KIF1A, Kinesin family member 1A in Sus scrofa

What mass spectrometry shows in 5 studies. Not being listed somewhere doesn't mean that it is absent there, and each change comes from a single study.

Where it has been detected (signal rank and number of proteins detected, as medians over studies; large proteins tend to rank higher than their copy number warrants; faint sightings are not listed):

• pituitary gland | no. 750 of 6400 (1 study)
• cerebral cortex | no. 740 of 4600 (1 study)
• caudate nucleus | no. 1100 of 5100 (1 study)
• anterior pituitary cells | no. 1800 of 6400 (1 study)
• endometrium | no. 2900 of 5100 (1 study)
• pancreas | no. 3700 of 6900 (1 study)